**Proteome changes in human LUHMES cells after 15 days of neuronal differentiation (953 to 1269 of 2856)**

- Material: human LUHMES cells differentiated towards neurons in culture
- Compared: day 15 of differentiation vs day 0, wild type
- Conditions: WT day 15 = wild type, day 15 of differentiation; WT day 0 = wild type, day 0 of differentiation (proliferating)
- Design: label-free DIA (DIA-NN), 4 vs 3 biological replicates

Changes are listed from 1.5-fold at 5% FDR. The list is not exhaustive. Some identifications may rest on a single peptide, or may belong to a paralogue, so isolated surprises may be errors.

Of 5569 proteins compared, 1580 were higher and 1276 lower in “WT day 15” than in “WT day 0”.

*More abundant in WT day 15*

| gene | description | factor | same direction in | q |
| --- | --- | --- | --- | --- |
| DYRK1B | Dual specificity tyrosine-phosphorylation-regulated kinase 1B | 3.8× | 4/4 | 0.0005 |
| TCP11L1 | T-complex protein 11-like protein 1 | 3.8× | 4/4 | 9e-05 |
| LSS | Lanosterol synthase | 3.8× | 4/4 | 4e-06 |
| TRIO | Triple functional domain protein | 3.8× | 4/4 | 3e-05 |
| DYNC1H1 | Cytoplasmic dynein 1 heavy chain 1 | 3.8× | 4/4 | 1e-06 |
| C18orf32 | UPF0729 protein C18orf32 | 3.8× | 3/3 | 0.007 |
| SNX18 | Sorting nexin-18 | 3.7× | 4/4 | 0.0002 |
| PAFAH1B1 | Platelet-activating factor acetylhydrolase IB subunit beta | 3.7× | 4/4 | 7e-06 |
| PRDX5 | Peroxiredoxin-5, mitochondrial | 3.7× | 4/4 | 2e-06 |
| SARM1 | NAD(+) hydrolase SARM1 | 3.7× | 4/4 | 9e-06 |
| LDLR | Low-density lipoprotein receptor | 3.7× | 4/4 | 0.0002 |
| UNC13B | Protein unc-13 homolog B | 3.7× | 4/4 | 0.001 |
| ARRB1 | Beta-arrestin-1 | 3.7× | 4/4 | 0.001 |
| ATP6V1A | V-type proton ATPase catalytic subunit A | 3.7× | 4/4 | 2e-06 |
| FYTTD1 | UAP56-interacting factor | 3.7× | 4/4 | 0.0003 |
| PAFAH1B3 | Platelet-activating factor acetylhydrolase IB subunit alpha1 | 3.7× | 4/4 | 5e-06 |
| UBE2L6 | Ubiquitin/ISG15-conjugating enzyme E2 L6 | 3.7× | 4/4 | 0.0002 |
| SCARB2 | Lysosome membrane protein 2 | 3.7× | 4/4 | 1e-05 |
| LPGAT1 | Acyl-CoA:lysophosphatidylglycerol acyltransferase 1 | 3.7× | 4/4 | 0.001 |
| ARPIN | Arpin | 3.7× | 3/3 | 0.04 |
| GNAS | Guanine nucleotide-binding protein G(s) subunit alpha isoforms XLas | 3.7× | 4/4 | 1e-05 |
| MAN2B1 | Lysosomal alpha-mannosidase | 3.7× | 4/4 | 0.0006 |
| SPTAN1 | Spectrin alpha chain, non-erythrocytic 1 | 3.7× | 4/4 | 3e-06 |
| TMEM245 | Transmembrane protein 245 | 3.7× | 4/4 | 0.005 |
| STMN1 | Stathmin | 3.7× | 4/4 | 2e-05 |
| MICALL1 | MICAL-like protein 1 | 3.7× | 4/4 | 0.0003 |
| STX16 | Syntaxin-16 | 3.7× | 4/4 | 0.0001 |
| CPS1 | Carbamoyl-phosphate synthase [ammonia], mitochondrial | 3.7× | 4/4 | 0.0001 |
| SIRT3 | NAD-dependent protein deacetylase sirtuin-3, mitochondrial | 3.7× | 4/4 | 0.002 |
| SLC39A10 | Zinc transporter ZIP10 | 3.6× | 4/4 | 9e-05 |
| SNX30 | Sorting nexin-30 | 3.6× | 4/4 | 4e-05 |
| JMJD7 | Bifunctional peptidase and (3S)-lysyl hydroxylase JMJD7 | 3.6× | 4/4 | 0.0003 |
| PPIP5K2 | Inositol hexakisphosphate and diphosphoinositol-pentakisphosphate kinase 2 | 3.6× | 4/4 | 2e-05 |
| TP53I3 | Quinone oxidoreductase PIG3 | 3.6× | 4/4 | 0.0007 |
| C11orf68 | UPF0696 protein C11orf68 | 3.6× | 4/4 | 0.0003 |
| PPFIA1 | Liprin-alpha-1 | 3.6× | 3/3 | 0.0004 |
| MACROH2A2 | Core histone macro-H2A.2 | 3.6× | 4/4 | 1e-05 |
| ULK3 | Serine/threonine-protein kinase ULK3 | 3.6× | 4/4 | 0.003 |
| FAM171A1 | Protein FAM171A1 | 3.6× | 4/4 | 0.0001 |
| ADD3 | Gamma-adducin | 3.6× | 4/4 | 0.001 |
| SLC1A4 | Neutral amino acid transporter A | 3.6× | 4/4 | 0.002 |
| LYPLA2 | Acyl-protein thioesterase 2 | 3.6× | 4/4 | 5e-05 |
| RAF1 | RAF proto-oncogene serine/threonine-protein kinase | 3.6× | 4/4 | 8e-05 |
| CTNNA2 | Catenin alpha-2 | 3.6× | 4/4 | 0.0002 |
| GNS | N-acetylglucosamine-6-sulfatase | 3.6× | 4/4 | 4e-06 |
| CHD9 | Chromodomain-helicase-DNA-binding protein 9 | 3.6× | 3/3 | 0.02 |
| ARPC1A | Actin-related protein 2/3 complex subunit 1A | 3.6× | 4/4 | 3e-05 |
| SPPL2B | Signal peptide peptidase-like 2B | 3.6× | 3/3 | 0.001 |
| RP2 | Protein XRP2 | 3.6× | 4/4 | 0.0001 |
| FLOT1 | Flotillin-1 | 3.6× | 4/4 | 2e-05 |
| CIRBP | Cold-inducible RNA-binding protein | 3.5× | 4/4 | 0.0004 |
| ARL8B | ADP-ribosylation factor-like protein 8B | 3.5× | 4/4 | 3e-05 |
| TLE5 | TLE family member 5 | 3.5× | 4/4 | 0.004 |
| PCIF1 | mRNA (2'-O-methyladenosine-N(6)-)-methyltransferase | 3.5× | 4/4 | 0.002 |
| ITSN1 | Intersectin-1 | 3.5× | 4/4 | 0.03 |
| ANKRD13A | Ankyrin repeat domain-containing protein 13A | 3.5× | 4/4 | 0.004 |
| SBF1 | Myotubularin-related protein 5 | 3.5× | 4/4 | 1e-05 |
| POU4F1 | POU domain, class 4, transcription factor 1 | 3.5× | 4/4 | 2e-05 |
| MALT1 | Mucosa-associated lymphoid tissue lymphoma translocation protein 1 | 3.5× | 3/3 | 0.005 |
| DBT | Lipoamide acyltransferase component of branched-chain alpha-keto acid dehydrogenase complex, mitochondrial | 3.5× | 4/4 | 0.0005 |
| LAMP2 | Lysosome-associated membrane glycoprotein 2 | 3.5× | 4/4 | 4e-05 |
| ARHGAP35 | Rho GTPase-activating protein 35 | 3.5× | 4/4 | 1e-05 |
| KLC2 | Kinesin light chain 2 | 3.5× | 4/4 | 1e-05 |
| TTC28 | Tetratricopeptide repeat protein 28 | 3.5× | 4/4 | 0.0003 |
| DGAT1 | Diacylglycerol O-acyltransferase 1 | 3.4× | 4/4 | 0.01 |
| MARCKS | Myristoylated alanine-rich C-kinase substrate | 3.4× | 4/4 | 0.0002 |
| ADGRL2 | Adhesion G protein-coupled receptor L2 | 3.4× | 4/4 | 0.04 |
| DYNC1I2 | Cytoplasmic dynein 1 intermediate chain 2 | 3.4× | 4/4 | 3e-05 |
| RAB2A | Ras-related protein Rab-2A | 3.4× | 4/4 | 7e-06 |
| UBE2H | Ubiquitin-conjugating enzyme E2 H | 3.4× | 4/4 | 0.004 |
| ARHGEF12 | Rho guanine nucleotide exchange factor 12 | 3.4× | 4/4 | 0.003 |
| KIF3A | Kinesin-like protein KIF3A | 3.4× | 4/4 | 0.0002 |
| RTN3 | Reticulon-3 | 3.4× | 4/4 | 0.0002 |
| C2CD5 | C2 domain-containing protein 5 | 3.4× | 4/4 | 0.0008 |
| SERPINB1 | Leukocyte elastase inhibitor | 3.4× | 4/4 | 0.0003 |
| SLC2A1 | Solute carrier family 2, facilitated glucose transporter member 1 | 3.4× | 4/4 | 0.0001 |
| PTPRA | Receptor-type tyrosine-protein phosphatase alpha | 3.4× | 4/4 | 0.001 |
| SMARCC2 | SWI/SNF complex subunit SMARCC2 | 3.4× | 4/4 | 2e-05 |
| NSF | Vesicle-fusing ATPase | 3.4× | 4/4 | 2e-06 |
| KIFAP3 | Kinesin-associated protein 3 | 3.4× | 4/4 | 0.001 |
| ERAP1 | Endoplasmic reticulum aminopeptidase 1 | 3.3× | 4/4 | 6e-05 |
| WDR59 | GATOR2 complex protein WDR59 | 3.3× | 3/3 | 0.02 |
| CTTNBP2NL | CTTNBP2 N-terminal-like protein | 3.3× | 4/4 | 0.0007 |
| AIDA | Axin interactor, dorsalization-associated protein | 3.3× | 4/4 | 0.0001 |
| AKAP9 | A-kinase anchor protein 9 | 3.3× | 4/4 | 0.001 |
| YWHAG | 14-3-3 protein gamma | 3.3× | 4/4 | 4e-05 |
| NBEA | Neurobeachin | 3.3× | 4/4 | 5e-05 |
| GNG4 | Guanine nucleotide-binding protein G(I)/G(S)/G(O) subunit gamma-4 | 3.3× | 4/4 | 4e-05 |
| SDCBP | Syntenin-1 | 3.3× | 4/4 | 0.002 |
| ANKFY1 | Rabankyrin-5 | 3.3× | 4/4 | 1e-05 |
| ATP1A3 | Sodium/potassium-transporting ATPase subunit alpha-3 | 3.3× | 4/4 | 1e-05 |
| EML1 | Echinoderm microtubule-associated protein-like 1 | 3.3× | 4/4 | 0.0007 |
| AP2M1 | AP-2 complex subunit mu | 3.3× | 4/4 | 5e-06 |
| SHOC2 | Leucine-rich repeat protein SHOC-2 | 3.3× | 4/4 | 0.006 |
| SPTBN1 | Spectrin beta chain, non-erythrocytic 1 | 3.3× | 4/4 | 5e-06 |
| PCBP3 | Poly(rC)-binding protein 3 | 3.3× | 4/4 | 0.0001 |
| SH3BGRL | Adapter SH3BGRL | 3.3× | 4/4 | 4e-05 |
| PNPLA6 | Patatin-like phospholipase domain-containing protein 6 | 3.3× | 4/4 | 0.002 |
| NR1I3 | Nuclear receptor subfamily 1 group I member 3 | 3.3× | 2/2 | 0.002 |
| NUCB2 | Nucleobindin-2 | 3.3× | 4/4 | 0.001 |
| BPHL | Serine hydrolase BPHL | 3.3× | 4/4 | 9e-05 |
| CTNNB1 | Catenin beta-1 | 3.2× | 4/4 | 3e-05 |
| ARPC5 | Actin-related protein 2/3 complex subunit 5 | 3.2× | 4/4 | 7e-06 |
| GNA13 | Guanine nucleotide-binding protein subunit alpha-13 | 3.2× | 4/4 | 1e-05 |
| EPB41 | Protein 4.1 | 3.2× | 4/4 | 2e-05 |
| USP9Y | Ubiquitin carboxyl-terminal hydrolase 9Y | 3.2× | 3/3 | 0.001 |
| DDAH1 | N(G),N(G)-dimethylarginine dimethylaminohydrolase 1 | 3.2× | 4/4 | 4e-05 |
| DCTN1 | Dynactin subunit 1 | 3.2× | 4/4 | 1e-05 |
| ACTG1 | Actin, cytoplasmic 2 | 3.2× | 4/4 | 0.0002 |
| MLLT11 | Protein AF1q | 3.2× | 4/4 | 0.004 |
| ACOT8 | Acyl-coenzyme A thioesterase 8 | 3.2× | 4/4 | 0.009 |
| LANCL1 | Glutathione S-transferase LANCL1 | 3.2× | 4/4 | 3e-06 |
| ALDH4A1 | Delta-1-pyrroline-5-carboxylate dehydrogenase, mitochondrial | 3.2× | 4/4 | 0.0003 |
| MARCKSL1 | MARCKS-related protein | 3.2× | 4/4 | 7e-06 |
| ATP6V0D1 | V-type proton ATPase subunit d 1 | 3.2× | 4/4 | 2e-05 |
| TMEM65 | Transmembrane protein 65 | 3.2× | 4/4 | 0.02 |
| NUDT10 | Diphosphoinositol polyphosphate phosphohydrolase 3-alpha | 3.2× | 2/2 | 0.05 |
| CARHSP1 | Calcium-regulated heat-stable protein 1 | 3.2× | 4/4 | 3e-05 |
| FSCN1 | Fascin | 3.2× | 4/4 | 2e-05 |
| ESYT2 | Extended synaptotagmin-2 | 3.2× | 4/4 | 5e-05 |
| RRAGA | Ras-related GTP-binding protein A | 3.2× | 4/4 | 0.004 |
| UCHL1 | Ubiquitin carboxyl-terminal hydrolase isozyme L1 | 3.2× | 4/4 | 3e-06 |
| SH3PXD2B | SH3 and PX domain-containing protein 2B | 3.2× | 4/4 | 2e-05 |
| PREX1 | Phosphatidylinositol 3,4,5-trisphosphate-dependent Rac exchanger 1 protein | 3.2× | 4/4 | 4e-05 |
| KDM4B | Lysine-specific demethylase 4B | 3.1× | 3/3 | 0.004 |
| ATP6V1B2 | V-type proton ATPase subunit B, brain isoform | 3.1× | 4/4 | 8e-06 |
| MTFR1L | Mitochondrial fission regulator 1-like | 3.1× | 4/4 | 0.0003 |
| CASK | Peripheral plasma membrane protein CASK | 3.1× | 4/4 | 3e-05 |
| LRRC57 | Leucine-rich repeat-containing protein 57 | 3.1× | 4/4 | 0.0002 |
| DBNL | Drebrin-like protein | 3.1× | 4/4 | 3e-05 |
| SLC12A6 | Solute carrier family 12 member 6 | 3.1× | 4/4 | 0.02 |
| CRYZL1 | Quinone oxidoreductase-like protein 1 | 3.1× | 4/4 | 0.0003 |
| CTIF | CBP80/20-dependent translation initiation factor | 3.1× | 3/3 | 0.005 |
| MGRN1 | E3 ubiquitin-protein ligase MGRN1 | 3.1× | 4/4 | 0.005 |
| BRI3 | Membrane protein BRI3 | 3.1× | 2/2 | 0.03 |
| TMED7 | Transmembrane emp24 domain-containing protein 7 | 3.1× | 4/4 | 0.0002 |

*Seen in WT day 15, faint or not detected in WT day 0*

| symbol | name | replicates detected |
| --- | --- | --- |
| ZNF423 | Zinc finger protein 423 | 4/4 |
| TSPAN18 | Tetraspanin-18 | 4/4 |
| CADPS | Calcium-dependent secretion activator 1 | 4/4 |
| PHF21A | PHD finger protein 21A | 4/4 |
| CNNM2 | Metal transporter CNNM2 | 4/4 |
| TES | Testin | 4/4 |
| DDR1 | Epithelial discoidin domain-containing receptor 1 | 4/4 |
| GSE1 | Genetic suppressor element 1 | 4/4 |
| TMEM94 | Transmembrane protein 94 | 4/4 |
| PDZD11 | PDZ domain-containing protein 11 | 4/4 |
| PRKG2 | cGMP-dependent protein kinase 2 | 4/4 |
| ATP11A | Phospholipid-transporting ATPase IH | 4/4 |
| PLCH2 | 1-phosphatidylinositol 4,5-bisphosphate phosphodiesterase eta-2 | 4/4 |
| MACROD2 | ADP-ribose glycohydrolase MACROD2 | 4/4 |
| GAB2 | GRB2-associated-binding protein 2 | 4/4 |
| RET | Proto-oncogene tyrosine-protein kinase receptor Ret | 4/4 |
| MAGED4 | Melanoma-associated antigen D4 | 4/4 |
| MCF2L | Guanine nucleotide exchange factor DBS | 4/4 |
| TBCK | TBC domain-containing protein kinase-like protein | 4/4 |
| POMGNT2 | Protein O-linked-mannose beta-1,4-N-acetylglucosaminyltransferase 2 | 4/4 |
| CLSTN3 | Calsyntenin-3 | 4/4 |
| EML2 | Echinoderm microtubule-associated protein-like 2 | 4/4 |
| ABTB2 | Ankyrin repeat and BTB/POZ domain-containing protein 2 | 4/4 |
| TANC2 | Protein TANC2 | 4/4 |
| LMOD1 | Leiomodin-1 | 4/4 |
| CTTNBP2 | Cortactin-binding protein 2 | 4/4 |
| GDPD5 | Glycerophosphodiester phosphodiesterase domain-containing protein 5 | 4/4 |
| SH2D3C | SH2 domain-containing protein 3C | 4/4 |
| RABGAP1L | Rab GTPase-activating protein 1-like | 4/4 |
| KMT5C | Histone-lysine N-methyltransferase KMT5C | 4/4 |
| MAGI3 | Membrane-associated guanylate kinase, WW and PDZ domain-containing protein 3 | 4/4 |
| VWA5A | von Willebrand factor A domain-containing protein 5A | 4/4 |
| THBS3 | Thrombospondin-3 | 4/4 |
| ARB2A | Cotranscriptional regulator ARB2A | 4/4 |
| ASTN1 | Astrotactin-1 | 4/4 |
| TAOK2 | Serine/threonine-protein kinase TAO2 | 4/4 |
| FXYD1 | Phospholemman | 4/4 |
| ARHGAP23 | Rho GTPase-activating protein 23 | 4/4 |
| CELF5 | CUGBP Elav-like family member 5 | 4/4 |
| PLEKHH3 | Pleckstrin homology domain-containing family H member 3 | 4/4 |
| DNAJB5 | DnaJ homolog subfamily B member 5 | 4/4 |
| RAB3D | Ras-related protein Rab-3D | 4/4 |
| RFTN1 | Raftlin | 4/4 |
| KCNQ2 | Potassium voltage-gated channel subfamily KQT member 2 | 4/4 |
| MLYCD | Malonyl-CoA decarboxylase, mitochondrial | 4/4 |

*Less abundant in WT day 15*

| symbol | protein | factor | same direction in | q |
| --- | --- | --- | --- | --- |
| DNAJC2 | DnaJ homolog subfamily C member 2 | 3.4× | 4/4 | 6e-05 |
| DPH2 | 2-(3-amino-3-carboxypropyl)histidine synthase subunit 2 | 3.4× | 4/4 | 0.0003 |
| IDE | Insulin-degrading enzyme | 3.4× | 4/4 | 2e-05 |
| XPO5 | Exportin-5 | 3.4× | 4/4 | 6e-06 |
| DCTPP1 | dCTP pyrophosphatase 1 | 3.4× | 4/4 | 1e-05 |
| TRMT1 | tRNA (guanine(26)-N(2))-dimethyltransferase | 3.4× | 4/4 | 5e-05 |
| ASNS | Asparagine synthetase [glutamine-hydrolyzing] | 3.3× | 4/4 | 7e-05 |
| RBM34 | RNA-binding protein 34 | 3.3× | 3/3 | 0.0001 |
| NSUN5 | 28S rRNA (cytosine-C(5))-methyltransferase | 3.3× | 4/4 | 0.0004 |
| TRAP1 | Heat shock protein 75 kDa, mitochondrial | 3.3× | 4/4 | 3e-06 |
| ALDH18A1 | Delta-1-pyrroline-5-carboxylate synthase | 3.3× | 4/4 | 6e-06 |
| IPO8 | Importin-8 | 3.3× | 4/4 | 0.0001 |
| GINS3 | DNA replication complex GINS protein PSF3 | 3.3× | 3/3 | 0.0005 |
| RRP7A | Ribosomal RNA-processing protein 7 homolog A | 3.3× | 2/2 | 0.0008 |
| KCTD1 | BTB/POZ domain-containing protein KCTD1 | 3.3× | 3/3 | 0.006 |
| GMPS | GMP synthase [glutamine-hydrolyzing] | 3.3× | 4/4 | 2e-05 |
| POLR1B | DNA-directed RNA polymerase I subunit RPA2 | 3.3× | 3/3 | 0.0007 |
| PDLIM5 | PDZ and LIM domain protein 5 | 3.3× | 3/3 | 0.0007 |
| TXN2 | Thioredoxin, mitochondrial | 3.3× | 3/3 | 0.03 |
| NOLC1 | Nucleolar and coiled-body phosphoprotein 1 | 3.3× | 4/4 | 5e-05 |
| IFITM3 | Interferon-induced transmembrane protein 3 | 3.3× | 3/3 | 0.004 |
| POP7 | Ribonuclease P protein subunit p20 | 3.2× | 3/3 | 8e-05 |
| RCL1 | RNA 3'-terminal phosphate cyclase-like protein | 3.2× | 4/4 | 2e-05 |
| URB1 | Nucleolar pre-ribosomal-associated protein 1 | 3.2× | 3/3 | 0.0003 |
| MAT2A | S-adenosylmethionine synthase isoform type-2 | 3.2× | 4/4 | 2e-05 |
| LUZP1 | Leucine zipper protein 1 | 3.2× | 2/2 | 0.02 |
| EHD4 | EH domain-containing protein 4 | 3.2× | 4/4 | 2e-05 |
| WDR62 | WD repeat-containing protein 62 | 3.2× | 2/2 | 0.04 |
| UAP1 | UDP-N-acetylhexosamine pyrophosphorylase | 3.2× | 4/4 | 0.0003 |
| RFC5 | Replication factor C subunit 5 | 3.2× | 3/3 | 0.0003 |
| RPP40 | Ribonuclease P protein subunit p40 | 3.2× | 3/3 | 0.0008 |
| C11orf98 | Uncharacterized protein C11orf98 | 3.1× | 4/4 | 2e-05 |
| CDK2 | Cyclin-dependent kinase 2 | 3.1× | 4/4 | 0.0001 |
| APRT | Adenine phosphoribosyltransferase | 3.1× | 4/4 | 9e-05 |
| GNPNAT1 | Glucosamine 6-phosphate N-acetyltransferase | 3.1× | 3/3 | 0.0003 |
| NVL | Nuclear valosin-containing protein-like | 3.1× | 3/3 | 0.0004 |
| GCLM | Glutamate--cysteine ligase regulatory subunit | 3.1× | 4/4 | 0.0003 |
| MORF4L1 | Mortality factor 4-like protein 1 | 3.1× | 3/3 | 0.002 |
| TWNK | Twinkle mtDNA helicase | 3.1× | 2/2 | 0.002 |
| POLR1F | DNA-directed RNA polymerase I subunit RPA43 | 3.1× | 3/3 | 0.001 |
| RCC1 | Regulator of chromosome condensation | 3.1× | 4/4 | 5e-06 |
| TANC1 | Protein TANC1 | 3.1× | 2/2 | 0.04 |
| GRWD1 | Glutamate-rich WD repeat-containing protein 1 | 3.1× | 4/4 | 4e-05 |
| ARMC6 | Armadillo repeat-containing protein 6 | 3.1× | 4/4 | 0.0001 |
| EXOSC4 | Exosome complex component RRP41 | 3.1× | 4/4 | 2e-05 |
| FAR1 | Fatty acyl-CoA reductase 1 | 3.1× | 3/3 | 0.008 |
| ISY1 | Pre-mRNA-splicing factor ISY1 homolog | 3.1× | 2/2 | 0.002 |
| ZNRD2 | Protein ZNRD2 | 3.1× | 3/3 | 0.02 |
| GRPEL1 | GrpE protein homolog 1, mitochondrial | 3.1× | 4/4 | 3e-05 |
| SAAL1 | Protein SAAL1 | 3.1× | 4/4 | 0.0003 |
| FAH | Fumarylacetoacetase | 3.1× | 3/3 | 0.0009 |
| MAK16 | Protein MAK16 homolog | 3.1× | 3/3 | 0.003 |
| INF2 | Inverted formin-2 | 3.1× | 3/3 | 0.002 |
| NDUFAF2 | NADH dehydrogenase [ubiquinone] 1 alpha subcomplex assembly factor 2 | 3.1× | 3/3 | 9e-05 |
| STAT1 | Signal transducer and activator of transcription 1-alpha/beta | 3× | 4/4 | 3e-05 |
| DDX24 | ATP-dependent RNA helicase DDX24 | 3× | 4/4 | 0.0001 |
| RPS29 | Small ribosomal subunit protein uS14 | 3× | 4/4 | 0.04 |
| LLPH | Protein LLP homolog | 3× | 2/2 | 0.01 |
| CDK5RAP1 | Mitochondrial tRNA methylthiotransferase CDK5RAP1 | 3× | 3/3 | 0.02 |
| TRIAP1 | TP53-regulated inhibitor of apoptosis 1 | 3× | 2/2 | 0.02 |
| UBA52 | Ubiquitin-ribosomal protein eL40 fusion protein | 3× | 3/3 | 0.01 |
| POMP | Proteasome maturation protein | 3× | 3/3 | 0.02 |
| ALG3 | Dol-P-Man:Man(5)GlcNAc(2)-PP-Dol alpha-1,3-mannosyltransferase | 3× | 4/4 | 0.0006 |
| GRSF1 | G-rich sequence factor 1 | 3× | 4/4 | 2e-05 |
| RPS13 | Small ribosomal subunit protein uS15 | 3× | 4/4 | 0.0005 |
| IPO5 | Importin-5 | 3× | 4/4 | 2e-05 |
| PSME3 | Proteasome activator complex subunit 3 | 3× | 4/4 | 3e-05 |
| RPS15 | Small ribosomal subunit protein uS19 | 3× | 4/4 | 0.0002 |
| SKI | Ski oncogene | 3× | 2/2 | 0.01 |
| RACGAP1 | Rac GTPase-activating protein 1 | 3× | 3/3 | 0.009 |
| SERBP1 | SERPINE1 mRNA-binding protein 1 | 3× | 4/4 | 0.0001 |
| LACTB2 | Endoribonuclease LACTB2 | 3× | 3/3 | 0.001 |
| NOP9 | Nucleolar protein 9 | 2.9× | 4/4 | 5e-05 |
| RAVER1 | Ribonucleoprotein PTB-binding 1 | 2.9× | 3/3 | 5e-05 |
| EXOSC9 | Exosome complex component RRP45 | 2.9× | 4/4 | 0.0002 |
| HGH1 | Protein HGH1 homolog | 2.9× | 3/3 | 0.001 |
| IMPDH1 | Inosine-5'-monophosphate dehydrogenase 1 | 2.9× | 4/4 | 0.002 |
| GALNT7 | N-acetylgalactosaminyltransferase 7 | 2.9× | 2/2 | 0.006 |
| PSAT1 | Phosphoserine aminotransferase | 2.9× | 4/4 | 2e-05 |
| GPN1 | GPN-loop GTPase 1 | 2.9× | 4/4 | 0.009 |
| NPM1 | Nucleophosmin | 2.9× | 4/4 | 4e-05 |
| MTREX | Exosome RNA helicase MTR4 | 2.9× | 4/4 | 2e-05 |
| CTDSPL2 | CTD small phosphatase-like protein 2 | 2.9× | 3/3 | 0.006 |
| IRF2BP2 | Interferon regulatory factor 2-binding protein 2 | 2.9× | 3/3 | 0.006 |
| PWP1 | Periodic tryptophan protein 1 homolog | 2.9× | 4/4 | 0.0002 |
| RPS14 | Small ribosomal subunit protein uS11 | 2.9× | 4/4 | 0.0001 |
| RPL27 | Large ribosomal subunit protein eL27 | 2.9× | 4/4 | 5e-06 |
| PCID2 | PCI domain-containing protein 2 | 2.9× | 4/4 | 8e-05 |
| DDX20 | Probable ATP-dependent RNA helicase DDX20 | 2.9× | 4/4 | 0.005 |
| EYA3 | Protein phosphatase EYA3 | 2.9× | 3/3 | 0.001 |
| IMPDH2 | Inosine-5'-monophosphate dehydrogenase 2 | 2.9× | 4/4 | 3e-06 |
| MRPS18A | Large ribosomal subunit protein mL66 | 2.9× | 3/3 | 9e-05 |
| HSPA14 | Heat shock 70 kDa protein 14 | 2.9× | 4/4 | 0.0004 |
| PARN | Poly(A)-specific ribonuclease PARN | 2.9× | 3/3 | 0.006 |
| TXNDC5 | Thioredoxin domain-containing protein 5 | 2.9× | 4/4 | 2e-05 |
| BLOC1S4 | Biogenesis of lysosome-related organelles complex 1 subunit 4 | 2.9× | 3/3 | 0.003 |
| PSMG1 | Proteasome assembly chaperone 1 | 2.9× | 4/4 | 0.0008 |
| TIMM23 | Mitochondrial import inner membrane translocase subunit Tim23 | 2.9× | 4/4 | 0.001 |
| WDR73 | Integrator complex assembly factor WDR73 | 2.9× | 3/3 | 0.02 |
| OGFOD1 | Prolyl 3-hydroxylase OGFOD1 | 2.9× | 3/3 | 0.001 |
| TSR2 | Pre-rRNA-processing protein TSR2 homolog | 2.9× | 3/3 | 0.003 |
| TFB1M | Dimethyladenosine transferase 1, mitochondrial | 2.9× | 4/4 | 0.003 |
| ADSS2 | Adenylosuccinate synthetase isozyme 2 | 2.9× | 4/4 | 2e-05 |
| PSME3IP1 | PSME3-interacting protein | 2.9× | 3/3 | 0.001 |
| POLR1A | DNA-directed RNA polymerase I subunit RPA1 | 2.8× | 3/3 | 0.0002 |
| PFAS | Phosphoribosylformylglycinamidine synthase | 2.8× | 4/4 | 1e-05 |
| POLRMT | DNA-directed RNA polymerase, mitochondrial | 2.8× | 4/4 | 0.0002 |
| KIN | DNA/RNA-binding protein KIN17 | 2.8× | 4/4 | 0.003 |
| TCTN3 | Tectonic-3 | 2.8× | 3/3 | 0.009 |
| NAA25 | N-alpha-acetyltransferase 25, NatB auxiliary subunit | 2.8× | 4/4 | 2e-05 |
| EDRF1 | Erythroid differentiation-related factor 1 | 2.8× | 3/3 | 0.007 |
| RPL23A | Large ribosomal subunit protein uL23 | 2.8× | 4/4 | 6e-06 |
| USP3 | Ubiquitin carboxyl-terminal hydrolase 3 | 2.8× | 3/3 | 0.001 |
| G3BP1 | Ras GTPase-activating protein-binding protein 1 | 2.8× | 4/4 | 2e-05 |
| SBNO1 | Protein strawberry notch homolog 1 | 2.8× | 4/4 | 0.0002 |
| LAP3 | Cytosol aminopeptidase | 2.8× | 4/4 | 7e-05 |
| RPUSD3 | Mitochondrial mRNA pseudouridine synthase RPUSD3 | 2.8× | 2/2 | 0.01 |
| TOE1 | Target of EGR1 protein 1 | 2.8× | 3/3 | 0.0008 |
| THADA | tRNA (32-2'-O)-methyltransferase regulator THADA | 2.8× | 3/3 | 0.0006 |
| NACA | Nascent polypeptide-associated complex subunit alpha, muscle-specific form | 2.8× | 4/4 | 0.0002 |
| NUS1 | Dehydrodolichyl diphosphate synthase complex subunit NUS1 | 2.8× | 2/2 | 0.02 |
| RPL10A | Large ribosomal subunit protein uL1 | 2.8× | 4/4 | 7e-05 |
| MRPS9 | Small ribosomal subunit protein uS9m | 2.8× | 4/4 | 2e-05 |
| MTFP1 | Mitochondrial fission process protein 1 | 2.8× | 4/4 | 0.0002 |
| MTO1 | 5-taurinomethyluridine-[tRNA] synthase subunit MTO1, mitochondrial | 2.8× | 3/3 | 0.02 |
| ZNF622 | Cytoplasmic 60S subunit biogenesis factor ZNF622 | 2.8× | 3/3 | 0.001 |
| MRM3 | rRNA methyltransferase 3, mitochondrial | 2.8× | 3/3 | 0.0008 |
| TXLNG | Gamma-taxilin | 2.8× | 4/4 | 0.0007 |
| EXOSC7 | Exosome complex component RRP42 | 2.8× | 4/4 | 7e-05 |
| GNL3L | Guanine nucleotide-binding protein-like 3-like protein | 2.8× | 3/3 | 0.0008 |
| LRRC41 | Leucine-rich repeat-containing protein 41 | 2.8× | 4/4 | 0.0006 |
| ADSL | Adenylosuccinate lyase | 2.8× | 4/4 | 7e-05 |
| CUEDC2 | CUE domain-containing protein 2 | 2.8× | 3/3 | 0.005 |
| RPS28 | Small ribosomal subunit protein eS28 | 2.8× | 4/4 | 0.0007 |
| MTHFD1 | C-1-tetrahydrofolate synthase, cytoplasmic | 2.8× | 4/4 | 4e-06 |
| RFC2 | Replication factor C subunit 2 | 2.7× | 4/4 | 0.0002 |